Title: Sperm associated antigen 1 (SPAG1), Chlorocebus sabaeus

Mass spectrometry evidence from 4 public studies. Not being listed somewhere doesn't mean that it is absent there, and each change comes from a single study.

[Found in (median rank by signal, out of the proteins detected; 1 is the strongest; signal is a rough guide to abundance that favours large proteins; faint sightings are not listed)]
Vero E6 cells (Chlorocebus sabaeus with Severe acute respiratory syndrome coronavirus 2) [#2900 of 5300 (2 studies, 2500 to 3300)]
Vero E6 cells [#3300 of 5100 (2 studies, 2800 to 3700)]
COS-7 cells [#4800 of 7900 (1 study)]